MSMEG_1513 (Luciferase-like domain-containing protein) in Mycolicibacterium smegmatis

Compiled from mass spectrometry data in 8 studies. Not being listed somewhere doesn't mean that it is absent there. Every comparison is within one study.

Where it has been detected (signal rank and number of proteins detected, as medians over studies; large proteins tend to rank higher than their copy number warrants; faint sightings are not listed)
• cultured cells: no. 260 of 2800 (7 studies, 73 to 690)

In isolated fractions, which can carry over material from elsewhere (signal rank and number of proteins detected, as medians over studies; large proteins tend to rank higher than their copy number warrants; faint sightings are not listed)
• cultured cells, soluble fraction: no. 330 of 1600 (1 study)
• cultured cells, ribosomes: no. 840 of 3100 (1 study)